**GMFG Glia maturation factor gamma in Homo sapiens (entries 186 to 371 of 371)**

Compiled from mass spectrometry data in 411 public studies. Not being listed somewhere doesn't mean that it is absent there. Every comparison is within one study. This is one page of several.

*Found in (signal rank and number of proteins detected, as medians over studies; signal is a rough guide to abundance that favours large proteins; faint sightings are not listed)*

T2 cells	no. 1700 of 4700 (1 study)
NB4 cells	no. 1800 of 4900 (2 studies, 1700 to 1900)
bone marrow reticulocytes	no. 1100 of 1700 (1 study)
placental villi	no. 1400 of 3200 (1 study)
colon submucosa/wall	no. 1400 of 3000 (1 study)
internal thoracic artery endothelial cells	no. 1400 of 3000 (1 study)
mural thrombus	no. 1100 of 1700 (1 study)
melanoma tumor	no. 1400 of 2700 (1 study)
lung tumor	no. 2000 of 5700 (4 studies, 1200 to 2500)
placenta	no. 1300 of 2500 (1 study)
mature monocyte-derived dendritic cells	no. 1600 of 3800 (1 study)
K562 cells	no. 2000 of 5900 (15 studies, middle half 1500 to 2900)
pluripotent stem cells	no. 2000 of 5600 (1 study)
lung microvascular endothelial cells	no. 1800 of 4600 (1 study)
U1 cells (Homo sapiens with Human immunodeficiency virus 1)	no. 2200 of 6400 (1 study)
glomerulus	no. 1200 of 1800 (1 study)
LN-18 cells	no. 1300 of 2300 (1 study)
colorectal adenoma	no. 2300 of 6300 (2 studies, 1700 to 2800)
hippocampus	no. 2000 of 4800 (1 study)
acute myeloid leukemia cells	no. 1900 of 4300 (1 study)
jejunal enterocytes	no. 2300 of 6200 (1 study)
paraganglioma	no. 1700 of 3500 (1 study)
meninges	no. 1700 of 3100 (1 study)
SEM cells	no. 2700 of 8100 (1 study)
cultured cancer cells	no. 2700 of 8300 (1 study)
jejunal mucosa	no. 2400 of 6400 (1 study)
rectal cancer	no. 1900 of 4000 (1 study)
dermal microvascular endothelial cells	no. 2400 of 6500 (1 study)
kidney	no. 1900 of 3700 (2 studies, 1100 to 2600)
liver	no. 2100 of 4800 (13 studies, middle half 1800 to 2700)
honeycomb cyst airway	no. 1900 of 3500 (1 study)
glioblastoma	no. 2900 of 8300 (2 studies, 2700 to 3000)
endothelial cells	no. 2100 of 4300 (1 study)
synovial membrane	no. 2700 of 7000 (1 study)
skin	no. 2000 of 3700 (3 studies, 1400 to 2600)
prefrontal cortex	no. 3000 of 8500 (1 study)
colon	no. 2200 of 4600 (4 studies, 1500 to 2600)
breast tumor	no. 2300 of 4700 (4 studies, 210 to 2800)
pancreatic cancer cell lines	no. 2100 of 3500 (1 study)
spleen	no. 2000 of 3200 (1 study)
stratum corneum	no. 2100 of 3500 (1 study)
3D bone model	no. 2100 of 3300 (1 study)
ileum	no. 2200 of 3500 (1 study)
H460 cells	no. 3000 of 6500 (1 study)
endometrium	no. 2400 of 4000 (1 study)
ovarian carcinoma	no. 2500 of 4400 (1 study)
umbilical vein endothelial cells	no. 3000 of 6200 (2 studies, 2800 to 3200)
mesenchymal stem cells	no. 3300 of 7500 (1 study)
myocardium	no. 2900 of 6000 (1 study)
JeKo-1 cells	no. 2800 of 5500 (1 study)
aortic valve	no. 2400 of 3800 (1 study)
middle temporal gyrus	no. 2200 of 3200 (1 study)
exocrine pancreas	no. 3200 of 6700 (1 study)
cholangiocytes	no. 3400 of 7500 (1 study)
tumor	no. 3100 of 6200 (1 study)
medulloblastoma	no. 3400 of 7200 (1 study)
aortic endothelial cells	no. 3100 of 6100 (2 studies, 1600 to 4700)
coronary artery endothelial cells	no. 2800 of 4800 (2 studies, 2600 to 2900)
ovarian tumor	no. 3500 of 7300 (3 studies, 3300 to 4200)
kidney tubulointerstitium	no. 3400 of 6800 (1 study)
kidney endothelial cells	no. 3800 of 8500 (1 study)
colon mucosa	no. 2900 of 4600 (2 studies, 2600 to 3200)
pancreas	no. 3400 of 6400 (2 studies, 3100 to 3800)
hepatic stellate cells	no. 3500 of 6400 (1 study)
brain endothelial cells	no. 4000 of 8500 (1 study)
bile duct	no. 3000 of 4600 (1 study)
thoracic aorta	no. 3700 of 6800 (1 study)
dental pulp stem cells	no. 3000 of 4400 (1 study)
LX-2 cells	no. 3900 of 7300 (2 studies, 3300 to 4500)
pancreatic stroma	no. 3400 of 5300 (1 study)
IMR-90 cells	no. 4000 of 7500 (1 study)
OCI-Ly1 cells	no. 4100 of 7900 (1 study)
HepG2 cells	no. 4000 of 7000 (2 studies, 2400 to 5600)
NCI-H2030 cells	no. 4300 of 7900 (1 study)
colon goblet cells	no. 4000 of 6800 (1 study)
BLM cells	no. 4300 of 7700 (1 study)
pancreatic islets	no. 4100 of 6900 (1 study)
esophagus	no. 3800 of 6000 (1 study)
right atrium	no. 3600 of 5200 (1 study)
HPAC cells	no. 3900 of 6100 (1 study)
left ventricle	no. 4200 of 6700 (2 studies, 3600 to 4800)
giant cell tumor of bone cells	no. 4300 of 7000 (1 study)
exocrine pancreas parenchyma	no. 4100 of 5900 (1 study)
JJN-3 cells	no. 5000 of 8400 (1 study)
SK-MEL-28 cells	no. 5600 of 11000 (1 study)
1321N1 cells	no. 5700 of 11000 (1 study)
Huh7 cells	no. 5800 of 11000 (1 study)
HCT116 cells	no. 5800 of 11000 (1 study)
SK-MEL-147 cells	no. 5100 of 8000 (1 study)
MDA-MB-231 cells	no. 5600 of 9400 (3 studies, 2000 to 6200)
LS180 cells	no. 6500 of 11000 (1 study)
LPS141 cells	no. 5700 of 8200 (1 study)
NCI-H929 cells	no. 5800 of 8500 (1 study)
Merkel cell carcinoma xenograft tumor (Homo sapiens with Mus musculus)	no. 6600 of 11000 (1 study)
MDA-MB-468 cells	no. 6700 of 11000 (1 study)
HEK293 cells	no. 7400 of 11000 (1 study)

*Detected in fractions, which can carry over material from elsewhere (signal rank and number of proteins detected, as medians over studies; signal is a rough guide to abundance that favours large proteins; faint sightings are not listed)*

neutrophils, cytosol	no. 72 of 980 (2 studies, 70 to 74)
BLaER1 cells, chromatin	no. 280 of 4800 (1 study)
THP-1 macrophages, culture medium	no. 150 of 1100 (2 studies, 140 to 160)
KE-37 cells, centrosomes	no. 260 of 3000 (1 study)
U937 cells, culture medium	no. 220 of 2100 (1 study)
activated naive B cells, cytoplasm	no. 120 of 560 (1 study)
THP-1 cells, culture medium	no. 290 of 2000 (1 study)
KG-1a cells, SMA-resistant membranes	no. 350 of 2700 (1 study)
regulatory T cells, extracellular vesicles	no. 210 of 840 (1 study)
MDS-L cells, nucleus	no. 360 of 2400 (1 study)
apoptotic bodies, extracellular vesicles	no. 390 of 2200 (1 study)
MOLM-14 cells, extracellular vesicles	no. 470 of 2800 (1 study)
CD4+ T cells, extracellular vesicles	no. 300 of 1000 (1 study)
platelets, secretome	no. 470 of 1900 (1 study)
3D bone model, culture medium	no. 600 of 2300 (1 study)
Jurkat cells, extracellular vesicles	no. 840 of 3600 (1 study)

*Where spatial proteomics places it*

cytosol	THP-1 cells

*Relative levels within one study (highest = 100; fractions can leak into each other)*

haematopoietic and lymphoid cancer cell lines 100, skin cancer cell lines 6, urinary tract cancer cells 6, stomach cancer cell lines 6, down to thyroid cancer cells 3
Kupffer cells 100, liver sinusoidal endothelial cells 34, hepatic stellate cells 5
KG-1a cells 100, SET-2 cells 96, MV4-11 cells 93, OCI-AML5 cells 89, down to NB4 cells 21
COG-LL-355h cells 100, MOLT-13 cells 75, MHH-CALL-4 cells 68, P12-ICHIKAWA cells 61, down to COG-LL-356h cells 24
vertebra 100, skull 42, pelvis 29
Jurkat cells 100, K562 cells 43, NCI-H2030 cells 11, BLM cells 11, down to A431 cells 2
gastric tumor tissue immune cells 100, gastric tumor stroma 21, gastric tumor tissue 18
MOLM-16 cells 100, NOMO-1 cells 52, K562 cells 9

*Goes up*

Crohn's disease affected area vs control [ascending colon biopsies from pediatric patients]: 1.9× (n=32)
activated platelet-rich plasma vs platelet-poor plasma [blood plasma fractions of elderly patients after depletion of abundant proteins]: 2.9× (n=32)
7 days storage vs immediate processing, citrate tube [large extracellular vesicles isolated from blood plasma of healthy adults]: 3.3× (n=3)
hESC-macrophage engraftment vs no macrophages, day 3 [engineered cardiac microtissues from human embryonic stem cell-derived cardiomyocytes and fibroblasts]: quantified only in Macrophage day 3 (n=7)
TWS119 (7 µmol/L) vs DMSO [chronically stimulated human primary CD8+ T cells expanded in culture]: 1.7× (n=3)
inflamed Crohn's disease vs non-IBD control [colon mucosa from surgical resections of humans]: 2.5× (n=8)
Torin vs DMSO [cultured human cells (FamC set)]: 1.9× (n=4)
orthochromatic stage vs polychromatophilic stage [FACS-sorted erythroid cells from in vitro differentiation of human CD34+ hematopoietic stem and progenitor cells]: 1.6× (n=4)
Alzheimer's disease (Braak 4-6) vs non-demented controls (Braak 0-3) [frontal cortex tissue homogenates from human donors]: 1.6× (n=30)
sodium butyrate plus IL-5 (5 days) vs undifferentiated [human HL-60 clone 15 cells]: 1.6× (n=4)
day 2 vs day 0 of neuronal differentiation [H9 human embryonic stem cells differentiating into induced neurons by NGN2 induction]: 1.4× (n=2)
aneurysm tissue without thrombus vs control aorta [infrarenal abdominal aorta tissue from human adults]: 5× (n=5)
PMA vs untreated, in SNORD98-inactivated cells [human K562 cells with SNORD98 gene inactivated]: 2× (n=4)
PMA vs untreated, in SNORD91A-inactivated cells [human K562 cells with SNORD91A gene inactivated]: 1.9× (n=4)
lymphocyte-rich hepatocellular carcinoma vs adjacent normal tissue [formalin-fixed paraffin-embedded liver tissue from patients with hepatocellular carcinoma]: 3.9× (n=13)
severe alcohol-related hepatitis vs healthy liver [RIPA-soluble protein fraction of human liver tissue]: 1.7× (n=11)
formalin-fixed paraffin-embedded vs fresh frozen preservation [WHO grade I meningioma tumour tissue from patients]: 1.8× (n=8)
CAF-induced MDSC vs immature dendritic cells [monocyte-derived myeloid cells from healthy human blood donors]: 1.6× (n=3)
skin incision vs contralateral non-incised skin [skin biopsies of human volunteers]: 2.4× (n=21)
2 days after wounding vs 1 day after wounding [full-thickness skin biopsies from leg wounds of healthy older adults]: 1.5× (n=14)
7 days after wounding vs 1 day after wounding [full-thickness skin biopsies from leg wounds of healthy older adults]: 1.9× (n=14)
periprosthetic joint infection vs non-infectious arthroplasty failure [sonicate fluid from arthroplasty components removed at revision surgery from people]: 5.3× (n=24)
SW620 vs SW480 cells [human SW620 colorectal adenocarcinoma cells vs human SW480 colorectal adenocarcinoma cells]: 1.8× (n=3)
chemotherapy vs DMSO [human SW620 colorectal adenocarcinoma cells expressing HLA-A*03:01]: 1.6× (n=3)
type B3 thymoma vs type A thymoma [human thymus tissue]: 2.5× (n=5)
DON plus prostratin vs untreated [human U937 promonocytic cells]: 1.4× (n=3)
reconditioning with whole blood vs decellularized [tissue-engineered human veins]: 2.9× (n=15)

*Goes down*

adrenocortical tumour vs normal adrenal tissue [adrenal gland tissue from children]: 1.8× (n=32)
EBV infection (2 days) vs uninfected [primary B cells isolated from human peripheral blood and cultured]: 1.6× (n=3)
EBV infection (4 days) vs uninfected [primary B cells isolated from human peripheral blood and cultured]: 2.1× (n=3)
EBV infection (7 days) vs uninfected [primary B cells isolated from human peripheral blood and cultured]: 1.8× (n=3)
EBV infection (14 days) vs uninfected [primary B cells isolated from human peripheral blood and cultured]: 1.7× (n=3)
EBV infection (28 days) vs uninfected [primary B cells isolated from human peripheral blood and cultured]: 2× (n=3)
iTreg vs Th0 polarization, both at 5 days [human CD4+ T cells isolated from blood and cultured in vitro]: 1.3× (n=3)
96 h after BCR stimulation vs before stimulation [primary chronic lymphocytic leukemia B cells from peripheral blood of patients, cultured ex vivo]: 1.6× (n=6)
1% O2 vs 20% O2 for 7 days [primary human coronary artery endothelial cells cultured for 7 days]: quantified only in 20% O2 (n=5)
MG132 vs DMSO in cysteine-free medium [human HEK293T cells]: 1.8× (n=4)
IFNγ plus LPS (48 h) vs untreated [macrophages differentiated from human induced pluripotent stem cells]: 1.5× (n=3)
M1 macrophages vs monocytes [monocyte-derived myeloid cells from healthy human blood donors vs monocytes from healthy human blood donors]: 2.2× (n=3)
M2 macrophages vs monocytes [monocyte-derived myeloid cells from healthy human blood donors vs monocytes from healthy human blood donors]: 2.2× (n=3)
palbociclib (7 days) vs DMSO, in serum-containing medium [human MDA-MB-231 breast cancer cells]: 1.6× (n=2)
palbociclib (7 days) vs DMSO, serum-free medium for the last 24 h [human MDA-MB-231 breast cancer cells]: 1.8× (n=3)
palbociclib (7 days) vs DMSO [serum-free culture medium of human MDA-MB-231 breast cancer cells]: 1.8× (n=3)
day 10 vs day 1 of differentiation, without IGF1 [primary human myotubes differentiated in culture from skeletal muscle myoblasts in serum-free medium]: 1.5× (n=4)
DOT1L inhibitor plus EZH2 inhibitor vs DMSO [human OCI-Ly18 diffuse large B cell lymphoma cells]: 1.8× (n=4)
leiomyosarcoma vs undifferentiated pleomorphic sarcoma [formalin-fixed paraffin-embedded soft tissue sarcoma tumours from patients]: 2.4× (n=10)
synovial sarcoma vs undifferentiated pleomorphic sarcoma [formalin-fixed paraffin-embedded soft tissue sarcoma tumours from patients]: 2.1× (n=8)
chronic vs acute stimulation at day 6 [in vitro stimulated primary human T cells]: 3.5× (n=3)
chronic vs acute stimulation at day 8 [in vitro stimulated primary human T cells]: 4.3× (n=3)
PMA-differentiated M0 macrophages vs undifferentiated THP-1 monocytes [PMA-differentiated human THP-1 macrophages vs human THP-1 cells]: 1.5× (n=3)
TNF plus Smac mimetic plus IDN-6556 (7 h) vs untreated [culture supernatant of human U937 cells]: 1.7× (n=4)

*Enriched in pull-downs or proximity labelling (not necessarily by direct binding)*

nanoparticle set B enrichment vs no nanoparticles [human cerebrospinal fluid peptides in the flow-through of mixed-mode anion exchange glycopeptide enrichment]: quantified only in Nanoparticle B (n=2)
MYB ChIP vs IgG ChIP, both DMSO-treated [ChIP pull-downs of crosslinked chromatin from human Jurkat cells]: 2.2× (n=4)
EVI1 IP vs IgG IP, in 4x PLASS control cells [anti-EVI1 immunoprecipitates from nuclear lysates of human MUTZ3 cells vs IgG control immunoprecipitates from nuclear lysates of human MUTZ3 cells]: quantified only in EVI1 IP PLASS (n=3)
Flag-Tet2CD pull-down vs empty vector pull-down [anti-FLAG pull-downs from human SW480 colon cancer cells]: 2.2× (n=3, technical repeats)
hnRNPM-GFP pull-down vs GFP alone [anti-GFP pull-downs from human THP-1 monocytic cells]: 2.8× (n=4)

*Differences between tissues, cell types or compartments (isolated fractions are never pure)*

nucleus vs cytosol, resting cells [Homo sapiens CD4+ T cells]: 5.1× lower (n=3)
membrane/organelle fraction vs cytosol, resting cells [Homo sapiens CD4+ T cells]: 3.6× lower (n=3)
immortalized HCMEC/D3 cells vs primary HBMVEC [Homo sapiens]: 4.4× lower (n=3)
30,000 g pellet vs 10,000 g pellet [extracellular vesicles from conditioned medium of human Jurkat cells]: 2.3× higher (n=3)
100,000 g pellet vs 10,000 g pellet [extracellular vesicles from conditioned medium of human Jurkat cells]: 3.4× higher (n=3)
blood vessels vs alveoli [laser-microdissected formalin-fixed paraffin-embedded lung sections from people with idiopathic pulmonary fibrosis]: 1.7× lower (n=3)
monocytes vs CD8+ T cells [Homo sapiens]: 2.3× higher (n=4)
stroma vs tumor epithelium [Homo sapiens]: 2.5× higher (n=15)
skull vs vertebra [Homo sapiens]: 1.9× lower (n=15)